**Stearoyl-[acyl-carrier-protein] 9-desaturase 6, chloroplastic (S-ACP-DES6), Arabidopsis thaliana**

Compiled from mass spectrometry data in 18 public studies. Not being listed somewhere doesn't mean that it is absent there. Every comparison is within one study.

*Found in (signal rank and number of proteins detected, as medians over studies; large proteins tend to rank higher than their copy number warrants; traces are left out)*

cultured cells  no. 1000 of 4700 (2 studies, 380 to 1700)
root  no. 1300 of 4700 (2 studies, 1100 to 1500)
seedling  no. 1800 of 4000 (5 studies, 570 to 2900)
whole plant  no. 2300 of 4900 (3 studies, 1500 to 7100)
cell suspension culture  no. 3000 of 4800 (1 study)

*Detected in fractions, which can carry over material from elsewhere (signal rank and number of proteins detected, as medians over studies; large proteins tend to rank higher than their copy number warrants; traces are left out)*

cell suspension culture, soluble fraction  no. 1300 of 6000 (1 study)
cultured cells, clathrin-coated vesicles  no. 1000 of 3400 (1 study)

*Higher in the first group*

imbibed (48 h) vs after-ripened seeds, monosomal fraction [seeds of Arabidopsis thaliana accession Col-0]: quantified only in Col IM mono (n=3)
bpg2-2 mutant vs wild type [3-day-old Arabidopsis thaliana seedlings]: 10x (n=3)
bpg2 mutant with heterozygous uS10c deletion vs wild type [3-day-old Arabidopsis thaliana seedlings]: 9.2x (n=3)
light-grown vs dark-grown [Arabidopsis thaliana cell suspension cultures]: 1.7x (n=4)

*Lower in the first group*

imbibed (48 h) vs after-ripened seeds, monosomal fraction [seeds of Arabidopsis thaliana accession Cvi-0]: quantified only in Cvi AR mono (n=3)
var1-1 mutant vs wild type, under cold stress at 12 °C [whole Arabidopsis thaliana plants]: 3.8x (n=3)
carbon starvation vs control with carbon [Arabidopsis thaliana Col-0 plants]: 15x (n=4)
nitrogen starvation vs control with nitrogen [Arabidopsis thaliana Col-0 plants]: 3.1x (n=4)
carbon starvation vs control with carbon, in atg5 knockout [Arabidopsis thaliana plants]: 35x (n=4)
nitrogen starvation vs control with nitrogen, in atg5 knockout [Arabidopsis thaliana plants]: 2x (n=4); this study has 4 more such comparisons

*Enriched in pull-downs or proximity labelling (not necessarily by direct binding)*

Turbo-FMT pull-down vs Turbo-YFP pull-down [streptavidin pull-downs of biotinylated proteins from Arabidopsis thaliana seedlings]: 5.6x (n=3)